**CTHT_0055110, Uncharacterized protein, Chaetomium thermophilum**

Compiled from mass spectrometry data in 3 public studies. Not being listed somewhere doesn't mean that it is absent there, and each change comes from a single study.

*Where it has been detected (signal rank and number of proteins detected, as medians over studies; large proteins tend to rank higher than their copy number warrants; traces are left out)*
  mycelium: rank 780 of 3700 (1 study)
  cultured cells: rank 1400 of 5000 (1 study)

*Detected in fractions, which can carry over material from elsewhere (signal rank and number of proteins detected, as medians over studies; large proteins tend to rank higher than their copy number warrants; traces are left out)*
  cultured cells, high-molecular-weight SEC fractions: rank 420 of 3000 (1 study)